# Os02g0209100 (Coatomer subunit beta'-2), Oryza sativa

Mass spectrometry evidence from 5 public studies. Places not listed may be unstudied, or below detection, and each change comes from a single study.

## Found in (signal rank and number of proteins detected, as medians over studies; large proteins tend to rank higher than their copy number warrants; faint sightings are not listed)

leaf — rank 2200 of 6800 (4 studies, 880 to 3900)
leaf (Oryza sativa with Magnaporthe oryzae) — rank 1300 of 2300 (1 study)

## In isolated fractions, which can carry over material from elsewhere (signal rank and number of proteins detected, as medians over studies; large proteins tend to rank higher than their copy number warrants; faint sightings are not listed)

leaf, plasma membrane — rank 480 of 2000 (1 study)

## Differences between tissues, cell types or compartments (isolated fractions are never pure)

seed vs leaf, in Oryza sativa: 1.8× lower (n=3)